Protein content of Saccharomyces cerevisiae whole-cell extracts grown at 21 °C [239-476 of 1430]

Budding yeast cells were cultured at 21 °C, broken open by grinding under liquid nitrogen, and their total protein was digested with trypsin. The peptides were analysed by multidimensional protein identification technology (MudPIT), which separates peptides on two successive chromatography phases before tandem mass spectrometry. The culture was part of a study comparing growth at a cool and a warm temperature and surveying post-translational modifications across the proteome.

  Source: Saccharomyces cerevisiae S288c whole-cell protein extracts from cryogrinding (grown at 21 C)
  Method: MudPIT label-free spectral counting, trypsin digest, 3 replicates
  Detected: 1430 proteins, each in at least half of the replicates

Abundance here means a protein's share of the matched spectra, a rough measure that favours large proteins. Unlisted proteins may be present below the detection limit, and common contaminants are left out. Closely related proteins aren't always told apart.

gene,accession,protein name,abundance (%),found in
RPS11A,P0CX47,Small ribosomal subunit protein uS17A,0.072,3/3
ERG11,P10614,Lanosterol 14-alpha demethylase CYP51,0.071,3/3
HHT1,P61830,Histone H3,0.071,3/3
RPS25A/RPS25B,Q3E792,Small ribosomal subunit protein eS25A,0.071,3/3
RPS14A/RPS14B,P06367,Small ribosomal subunit protein uS11A,0.07,3/3
ATP16,Q12165,"ATP synthase subunit delta, mitochondrial",0.07,2/3
RPL15A,P05748,Large ribosomal subunit protein eL15A,0.07,3/3
PRO2,P54885,Gamma-glutamyl phosphate reductase,0.07,3/3
LPD1,P09624,"Dihydrolipoyl dehydrogenase, mitochondrial",0.07,3/3
TCB3,Q03640,Tricalbin-3,0.069,3/3
ADE3,P07245,"C-1-tetrahydrofolate synthase, cytoplasmic",0.069,3/3
ARO1,P08566,Pentafunctional AROM polypeptide,0.069,3/3
DED81,P38707,"Asparagine--tRNA ligase, cytoplasmic",0.068,3/3
RPS31,P05759,Ubiquitin-ribosomal protein eS31 fusion protein,0.068,2/3
ERG6,P25087,Sterol 24-C-methyltransferase ERG6,0.068,3/3
VPH1,P32563,"V-type proton ATPase subunit a, vacuolar isoform",0.067,3/3
YNK1,P36010,Nucleoside diphosphate kinase,0.067,3/3
TIF5,P38431,Eukaryotic translation initiation factor 5,0.067,3/3
CDC33,P07260,Eukaryotic translation initiation factor 4E,0.066,3/3
HIS4,P00815,Histidine biosynthesis trifunctional protein,0.066,3/3
ILV2,P07342,"Acetolactate synthase catalytic subunit, mitochondrial",0.066,3/3
HCR1,Q05775,Eukaryotic translation initiation factor 3 subunit J,0.066,3/3
PDR5,P33302,Pleiotropic ABC efflux transporter of multiple drugs,0.066,3/3
DBP2,P24783,ATP-dependent RNA helicase DBP2,0.065,3/3
VMA7,P39111,V-type proton ATPase subunit F,0.065,3/3
HOM2,P13663,Aspartate-semialdehyde dehydrogenase,0.065,3/3
TRX2,P22803,Thioredoxin-2,0.065,3/3
CCT6,P39079,T-complex protein 1 subunit zeta,0.065,3/3
GCN20,P43535,Protein GCN20,0.064,3/3
HTS1,P07263,"Histidine--tRNA ligase, mitochondrial",0.064,3/3
RPL23B,P0CX42,Large ribosomal subunit protein uL14B,0.063,3/3
FUM1,P08417,"Fumarate hydratase, mitochondrial",0.063,3/3
XRN1,P22147,5'-3' exoribonuclease 1,0.063,3/3
VMA8,P32610,V-type proton ATPase subunit D,0.063,3/3
DYS1,P38791,Deoxyhypusine synthase,0.063,3/3
RNR2,P09938,Ribonucleoside-diphosphate reductase small chain 1,0.063,3/3
FUN12,P39730,Eukaryotic translation initiation factor 5B,0.063,3/3
GLT1,Q12680,Glutamate synthase [NADH],0.062,3/3
NUG1,P40010,Nuclear GTP-binding protein NUG1,0.062,3/3
RPL6B,P05739,Large ribosomal subunit protein eL6B,0.061,3/3
BMH1,P29311,Protein BMH1,0.061,3/3
LHP1,P33399,La protein homolog,0.061,3/3
ADE12,P80210,Adenylosuccinate synthetase,0.061,3/3
ARO3,P14843,"Phospho-2-dehydro-3-deoxyheptonate aldolase, phenylalanine-inhibited",0.061,3/3
NOP1,P15646,rRNA 2'-O-methyltransferase fibrillarin,0.061,3/3
FRS1,P15624,Phenylalanine--tRNA ligase beta subunit,0.061,3/3
CDC37,P06101,Hsp90 co-chaperone Cdc37,0.06,3/3
CCT4,P39078,T-complex protein 1 subunit delta,0.06,3/3
CPA2,P03965,Carbamoyl phosphate synthase arginine-specific large chain,0.06,3/3
RPS0B,P46654,Small ribosomal subunit protein uS2B,0.06,3/3
RPL28,P02406,Large ribosomal subunit protein uL15,0.06,3/3
NOP7,P53261,Pescadillo homolog,0.059,3/3
SEC16,P48415,COPII coat assembly protein SEC16,0.059,3/3
SEC53,P07283,Phosphomannomutase,0.059,3/3
SEC21,P32074,Coatomer subunit gamma,0.059,3/3
COP1,P53622,Coatomer subunit alpha,0.059,3/3
APA1,P16550,Protein APA1,0.059,3/3
RPS23B,P0CX30,Small ribosomal subunit protein uS12B,0.059,3/3
QCR2,P07257,"Cytochrome b-c1 complex subunit 2, mitochondrial",0.059,3/3
NP_014152.1,NP_014152.1,cysteine--tRNA ligase,0.059,3/3
URA5,P13298,Orotate phosphoribosyltransferase 1,0.059,3/3
PIL1,P53252,Sphingolipid long chain base-responsive protein PIL1,0.058,3/3
LYS20,P48570,"Homocitrate synthase, cytosolic isozyme",0.058,3/3
GSP1/GSP2,P32835,GTP-binding nuclear protein GSP1/CNR1,0.058,3/3
WRS1,Q12109,"Tryptophan--tRNA ligase, cytoplasmic",0.058,3/3
HEM15,P16622,"Ferrochelatase, mitochondrial",0.058,3/3
DPM1,P14020,Dolichol-phosphate mannosyltransferase,0.057,3/3
RPL11B/RPL11A,Q3E757,Large ribosomal subunit protein uL5B,0.057,3/3
RPL24A,P04449,Large ribosomal subunit protein eL24A,0.057,3/3
AAT2,P23542,"Aspartate aminotransferase, cytoplasmic",0.057,3/3
YPR1,Q12458,Aldehyde reductase YPR1,0.057,3/3
NCL1,P38205,Multisite-specific tRNA:(cytosine-C(5))-methyltransferase,0.056,3/3
RRP12,Q12754,Ribosomal RNA-processing protein 12,0.056,3/3
TRP2,P00899,Anthranilate synthase component 1,0.056,3/3
SOD1,P00445,Superoxide dismutase [Cu-Zn],0.056,3/3
PDA1,P16387,"Pyruvate dehydrogenase E1 component subunit alpha, mitochondrial",0.056,3/3
FUR1,P18562,Uracil phosphoribosyltransferase,0.056,3/3
PAA1,Q12447,Polyamine N-acetyltransferase 1,0.056,3/3
CBF5,P33322,H/ACA ribonucleoprotein complex subunit CBF5,0.056,3/3
ATP5,P09457,"ATP synthase subunit 5, mitochondrial",0.056,3/3
TUB2,P02557,Tubulin beta chain,0.056,3/3
RPA190,P10964,DNA-directed RNA polymerase I subunit RPA190,0.056,3/3
VTC4,P47075,Vacuolar transporter chaperone complex subunit 4,0.055,3/3
DLD3,P39976,D-2-hydroxyglutarate--pyruvate transhydrogenase DLD3,0.055,3/3
CCP1,P00431,"Cytochrome c peroxidase, mitochondrial",0.055,3/3
NAP1,P25293,Nucleosome assembly protein,0.055,3/3
PRC1,P00729,Carboxypeptidase Y,0.055,2/3
SPE3,Q12074,Spermidine synthase SPE3,0.054,3/3
SHM1,P37292,"Serine hydroxymethyltransferase, mitochondrial",0.054,3/3
NSP1,P14907,Nucleoporin NSP1,0.054,3/3
MDN1,Q12019,Midasin,0.054,3/3
CIC1,P38779,Proteasome-interacting protein CIC1,0.054,3/3
SER1,P33330,Phosphoserine aminotransferase,0.054,3/3
YNL134C,P53912,Uncharacterized protein YNL134C,0.054,3/3
ADE1,P27616,Phosphoribosylaminoimidazole-succinocarboxamide synthase,0.053,3/3
MDH1,P17505,"Malate dehydrogenase, mitochondrial",0.053,3/3
SPF1,P39986,Endoplasmic reticulum transmembrane helix translocase,0.053,3/3
ANB1,P19211,Eukaryotic translation initiation factor 5A-2,0.053,3/3
LSP1,Q12230,Sphingolipid long chain base-responsive protein LSP1,0.053,3/3
HRP1,Q99383,Nuclear polyadenylated RNA-binding protein 4,0.052,3/3
RPL27B/RPL27A,P0C2H7,Large ribosomal subunit protein eL27B,0.052,2/3
RPS7B,P48164,Small ribosomal subunit protein eS7B,0.052,3/3
CCT8,P47079,T-complex protein 1 subunit theta,0.052,3/3
ZWF1,P11412,Glucose-6-phosphate 1-dehydrogenase,0.052,3/3
VMA13,P41807,V-type proton ATPase subunit H,0.051,3/3
SER3,P40054,D-3-phosphoglycerate dehydrogenase 1,0.051,3/3
TPD3,P31383,Protein phosphatase PP2A regulatory subunit A,0.051,3/3
RIM1,P32445,"Single-stranded DNA-binding protein RIM1, mitochondrial",0.051,3/3
GRX2,P17695,Glutaredoxin-2,0.051,3/3
YKL033W-A,Q86ZR7,Probable pseudouridine-5'-phosphatase YKL033W-A,0.05,3/3
PAC10,P48363,Prefoldin subunit 3,0.05,3/3
CAR2,P07991,Ornithine aminotransferase,0.05,3/3
ZEO1,Q08245,Protein ZEO1,0.05,3/3
PDX1,P16451,"Pyruvate dehydrogenase complex protein X component, mitochondrial",0.05,3/3
MNP1,P53163,Large ribosomal subunit protein bL12m,0.05,3/3
SOD2,P00447,"Superoxide dismutase [Mn], mitochondrial",0.05,3/3
GLY1,P37303,Low specificity L-threonine aldolase,0.049,3/3
MRP8,P35719,Uncharacterized protein MRP8,0.049,3/3
HXT3,P32466,Low-affinity glucose transporter HXT3,0.048,3/3
SAC6,P32599,Fimbrin,0.048,3/3
TRX1,P22217,Thioredoxin-1,0.048,3/3
RIB3,Q99258,"3,4-dihydroxy-2-butanone 4-phosphate synthase",0.047,3/3
YMR099C,Q03161,Glucose-6-phosphate 1-epimerase,0.047,3/3
RPL21A,Q02753,Large ribosomal subunit protein eL21A,0.047,3/3
HPT1,Q04178,Hypoxanthine-guanine phosphoribosyltransferase,0.047,3/3
TOM40,P23644,Mitochondrial import receptor subunit TOM40,0.046,3/3
CAM1,P29547,Elongation factor 1-gamma 1,0.046,3/3
LSC1,P53598,"Succinate--CoA ligase [ADP-forming] subunit alpha, mitochondrial",0.046,3/3
DHH1,P39517,ATP-dependent RNA helicase DHH1,0.046,3/3
LAT1,P12695,"Dihydrolipoyllysine-residue acetyltransferase component of pyruvate dehydrogenase complex, mitochondrial",0.046,3/3
YLR179C,Q06252,Uncharacterized protein YLR179C,0.046,3/3
CCT3,P39077,T-complex protein 1 subunit gamma,0.046,3/3
PYP1,P53981,Polyol phosphate phosphatase PYP1,0.046,3/3
THR1,P17423,Homoserine kinase,0.045,3/3
GLN1,P32288,Glutamine synthetase,0.045,3/3
PFY1,P07274,Profilin,0.045,3/3
GET3,Q12154,ATPase GET3,0.045,3/3
ARB1,P40024,ABC transporter ATP-binding protein ARB1,0.045,3/3
CPR6,P53691,Peptidyl-prolyl cis-trans isomerase CPR6,0.045,3/3
TIF35,Q04067,Eukaryotic translation initiation factor 3 subunit G,0.044,3/3
IMD4,P50094,Inosine-5'-monophosphate dehydrogenase 4,0.044,3/3
ADH6,Q04894,NADP-dependent alcohol dehydrogenase 6,0.044,3/3
LYS9,P38999,"Saccharopine dehydrogenase [NADP(+), L-glutamate-forming]",0.044,3/3
SIS1,P25294,Protein SIS1,0.044,3/3
MDH3,P32419,"Malate dehydrogenase, peroxisomal",0.044,3/3
RPS13,P05756,Small ribosomal subunit protein uS15,0.044,3/3
MAP1,Q01662,Methionine aminopeptidase 1,0.043,3/3
GCD11,P32481,Eukaryotic translation initiation factor 2 subunit gamma,0.043,3/3
PYC2,P32327,Pyruvate carboxylase 2,0.043,3/3
SEC31,P38968,Protein transport protein SEC31,0.043,3/3
MLC1,P53141,Myosin light chain 1,0.043,3/3
RPT3,P33298,26S proteasome regulatory subunit 6B homolog,0.043,3/3
LYS21,Q12122,"Homocitrate synthase, mitochondrial",0.043,2/3
COF1,Q03048,Cofilin,0.043,3/3
ALD4,P46367,"Potassium-activated aldehyde dehydrogenase, mitochondrial",0.043,3/3
DAK1,P54838,Dihydroxyacetone kinase 1,0.043,3/3
RPL16B,P26785,Large ribosomal subunit protein uL13B,0.042,3/3
NCP1,P16603,NADPH--cytochrome P450 reductase,0.042,3/3
RPT5,P33297,26S proteasome regulatory subunit 6A,0.042,3/3
TUB1,P09733,Tubulin alpha-1 chain,0.042,3/3
RPN5,Q12250,26S proteasome regulatory subunit RPN5,0.042,3/3
CUB1,Q08977,Cu(2+) suppressing and bleomycin sensitive protein 1,0.042,3/3
ARF2,P19146,ADP-ribosylation factor 2,0.041,3/3
GPD1,Q00055,Glycerol-3-phosphate dehydrogenase [NAD(+)] 1,0.041,3/3
KAP95,Q06142,Importin subunit beta-1,0.041,3/3
RPN1,P38764,26S proteasome regulatory subunit RPN1,0.041,3/3
PST2,Q12335,Protoplast secreted protein 2,0.041,3/3
EDE1,P34216,EH domain-containing and endocytosis protein 1,0.041,3/3
RPL16A,P26784,Large ribosomal subunit protein uL13A,0.041,3/3
SUP35,P05453,Eukaryotic peptide chain release factor GTP-binding subunit,0.041,3/3
HEM1,P09950,"5-aminolevulinate synthase, mitochondrial",0.04,3/3
ARA1,P38115,D-arabinose dehydrogenase [NAD(P)+] heavy chain,0.04,3/3
YMR315W,Q04869,Uncharacterized protein YMR315W,0.04,3/3
MIR1,P23641,Mitochondrial phosphate carrier protein,0.04,3/3
CCT7,P42943,T-complex protein 1 subunit eta,0.04,3/3
IDP1,P21954,"Isocitrate dehydrogenase [NADP], mitochondrial",0.04,3/3
CCT5,P40413,T-complex protein 1 subunit epsilon,0.04,3/3
RPN8,Q08723,26S proteasome regulatory subunit RPN8,0.04,3/3
DBP3,P20447,ATP-dependent RNA helicase DBP3,0.04,3/3
HMF1,P40037,Protein HMF1,0.039,3/3
GRE2,Q12068,NADPH-dependent methylglyoxal reductase GRE2,0.039,3/3
SEC14,P24280,SEC14 cytosolic factor,0.039,3/3
RIB4,P50861,"6,7-dimethyl-8-ribityllumazine synthase",0.039,3/3
PHO88,P38264,SRP-independent targeting protein 3,0.039,3/3
MDM38,Q08179,Mitochondrial distribution and morphology protein 38,0.038,3/3
ERB1,Q04660,Ribosome biogenesis protein ERB1,0.038,3/3
RDL1,Q12305,Thiosulfate:glutathione sulfurtransferase,0.038,3/3
WTM1,Q12363,Transcriptional modulator WTM1,0.038,3/3
HNT1,Q04344,Adenosine 5'-monophosphoramidase HNT1,0.038,3/3
NAT1,P12945,N-terminal acetyltransferase A complex subunit NAT1,0.038,3/3
CRN1,Q06440,Coronin-like protein,0.038,3/3
RVS161,P25343,Reduced viability upon starvation protein 161,0.038,3/3
FSH1,P38777,Family of serine hydrolases 1,0.037,3/3
VTC2,P43585,Vacuolar transporter chaperone complex subunit 2,0.037,3/3
NP_011083.3,NP_011083.3,hypothetical protein YER156C,0.037,3/3
RPL34A/RPL34B,P87262,Large ribosomal subunit protein eL34A,0.037,3/3
NOC2,P39744,Nucleolar complex protein 2,0.037,3/3
PAT1,P25644,Deadenylation-dependent mRNA-decapping factor PAT1,0.037,3/3
SRV2,P17555,Adenylyl cyclase-associated protein,0.037,3/3
ADH3,P07246,"Alcohol dehydrogenase 3, mitochondrial",0.036,3/3
ACB1,P31787,Acyl-CoA-binding protein,0.036,3/3
FAA4,P47912,Long-chain-fatty-acid--CoA ligase 4,0.036,3/3
APE2,P32454,"Aminopeptidase 2, mitochondrial",0.036,3/3
URA6,P15700,Uridylate kinase,0.036,3/3
CLC1,P17891,Clathrin light chain,0.036,3/3
FPR3,P38911,Peptidyl-prolyl cis-trans isomerase,0.036,3/3
ARG4,P04076,Argininosuccinate lyase,0.036,3/3
RPL6A,Q02326,Large ribosomal subunit protein eL6A,0.035,3/3
HAS1,Q03532,ATP-dependent RNA helicase HAS1,0.035,3/3
CCS1,P40202,Superoxide dismutase 1 copper chaperone,0.035,3/3
RPN12,P32496,26S proteasome regulatory subunit RPN12,0.035,3/3
SHE10,P53075,Outer spore wall assembly protein SHE10,0.035,3/3
BFR2,Q06631,Protein BFR2,0.035,3/3
HEM13,P11353,Oxygen-dependent coproporphyrinogen-III oxidase,0.035,3/3
TUF1,P02992,"Elongation factor Tu, mitochondrial",0.034,3/3
YPT1,P01123,GTP-binding protein YPT1,0.034,3/3
LEU4,P06208,2-isopropylmalate synthase,0.034,3/3
MRT4,P33201,Ribosome assembly factor MRT4,0.034,3/3
MAK21,Q12176,Ribosome biogenesis protein MAK21,0.034,3/3
RNQ1,P25367,[PIN+] prion protein RNQ1,0.034,3/3
CRM1,P30822,Exportin-1,0.034,3/3
GFA1,P14742,Glutamine--fructose-6-phosphate aminotransferase [isomerizing],0.034,3/3
YTM1,Q12024,Ribosome biogenesis protein YTM1,0.034,3/3
RPB2,P08518,DNA-directed RNA polymerase II subunit RPB2,0.034,3/3
FET3,P38993,Iron transport multicopper oxidase FET3,0.034,3/3
NP_015099.1,NP_015099.1,hypothetical protein YPL225W,0.033,2/3
KES1,P35844,Oxysterol-binding protein homolog 4,0.033,3/3
RPL14B,P38754,Large ribosomal subunit protein eL14B,0.033,3/3
FAA1,P30624,Long-chain-fatty-acid--CoA ligase 1,0.033,3/3
YCP4,P25349,Flavoprotein-like protein YCP4,0.033,3/3
MTR4,P47047,ATP-dependent RNA helicase DOB1,0.033,3/3
NUP2,P32499,Nucleoporin NUP2,0.033,3/3
AAH1,P53909,Adenine deaminase,0.033,3/3
RAP1,P11938,DNA-binding protein RAP1,0.033,3/3
COR1,P07256,"Cytochrome b-c1 complex subunit 1, mitochondrial",0.033,3/3
SPA2,P23201,Protein SPA2,0.033,3/3
NOG1,Q02892,Nucleolar GTP-binding protein 1,0.032,3/3
PMT2,P31382,Dolichyl-phosphate-mannose--protein mannosyltransferase 2,0.032,3/3